# LOC100514282 PrdX deacylase domain-containing protein 1, Sus scrofa

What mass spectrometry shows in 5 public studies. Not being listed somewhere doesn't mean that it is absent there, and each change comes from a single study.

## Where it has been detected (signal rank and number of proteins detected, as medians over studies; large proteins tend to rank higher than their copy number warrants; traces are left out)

- pancreas: rank 2100 of 6000 (1 study)
- liver: rank 2100 of 5600 (1 study)
- skeletal muscle: rank 1800 of 3000 (1 study)
- endometrium: rank 2800 of 5100 (1 study)
- lung: rank 3400 of 6100 (1 study)